CE 24:6

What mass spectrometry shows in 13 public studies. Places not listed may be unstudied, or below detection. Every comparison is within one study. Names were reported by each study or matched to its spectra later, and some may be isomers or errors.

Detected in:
* blood plasma (Mus musculus) — 3 studies
* CML6M cells (Canis lupus familiaris) — 1 study
* CMT12 cells (Canis lupus familiaris) — 1 study
* CMT27 cells (Canis lupus familiaris) — 1 study
* Nike cells (Canis lupus familiaris) — 1 study
* A375 cells (Homo sapiens) — 1 study
* blood plasma (Homo sapiens) — 1 study
* Hep3B cells (Homo sapiens) — 1 study
* HT-1080 cells (Homo sapiens) — 1 study
* testis (Mus musculus) — 1 study
* heart (Mus musculus) — 1 study
* mPDAC1 cells (Mus musculus) — 1 study
* pancreatic cancer cells (Mus musculus) — 1 study
* blood plasma (Rattus norvegicus) — 1 study

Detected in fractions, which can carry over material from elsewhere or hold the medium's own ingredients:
* kidney cortex, mitochondria (Rattus norvegicus) — 1 study

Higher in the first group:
* swim training (4 weeks) vs non-swimming, in blood plasma of adult male FVB/N mice: 1.7× (n=6)
* myriocin vs no myriocin, both on trans-unsaturated high-fat diet, in blood plasma of Ldlr-/- mice fed a high-fat diet enriched in trans unsaturated fatty acids: 2.4× (n=10)

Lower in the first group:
* trans vs cis unsaturated high-fat diet, in blood plasma of Ldlr-/- mice fed a high-fat diet enriched in trans unsaturated fatty acids vs blood plasma of Ldlr-/- mice fed a high-fat diet enriched in cis unsaturated fatty acids: 1.7× (n=10)
* streptozotocin-induced diabetes (16 weeks) vs non-diabetic vehicle, in blood plasma of adult male FVB/NJ mice: 3× (n=6)
* alpha-eleostearic acid (50 uM, 24 h) vs vehicle, in RPMI, in mouse pancreatic ductal adenocarcinoma mPDAC1 cells cultured in RPMI: 2× (n=3)
* alpha-eleostearic acid (50 uM, 24 h) vs vehicle, in TIFM, in mouse pancreatic ductal adenocarcinoma mPDAC1 cells cultured in tumor interstitial fluid medium (TIFM): 1.7× (n=3)
* alpha-eleostearic acid (50 uM, 24 h) vs vehicle, in TIFM plus arginine, in mouse pancreatic ductal adenocarcinoma mPDAC1 cells cultured in TIFM supplemented with arginine (1.149 mM): 1.8× (n=3)
* tung oil-BSA vs fatty acid-free BSA, cells in TIFM, in mouse mPDAC1 pancreatic cancer cells cultured in TIFM (tumor interstitial fluid medium): 2.3× (n=3)
* lipid-depleted vs lipid-replete serum, in TIFM, in KrasG12D; Trp53-null mouse pancreatic ductal adenocarcinoma cells (mPDAC1) cultured in TIFM: 11× (n=3)
* lipid-depleted vs lipid-replete serum, in TIFM + arginine, in KrasG12D; Trp53-null mouse pancreatic ductal adenocarcinoma cells (mPDAC1) cultured in TIFM supplemented with 1.149 mM arginine: 3.4× (n=3)
* arginine supplementation (1.149 mM) vs none, in TIFM with lipid-replete serum, in KrasG12D; Trp53-null mouse pancreatic ductal adenocarcinoma cells (mPDAC1) cultured in TIFM supplemented with 1.149 mM arginine vs KrasG12D; Trp53-null mouse pancreatic ductal adenocarcinoma cells (mPDAC1) cultured in TIFM: 2.2× (n=3)
* 3 days after induction of differentiation vs preadipocytes, in primary human subcutaneous white preadipocytes expanded in culture and differentiated into adipocytes: 8.7× (n=3)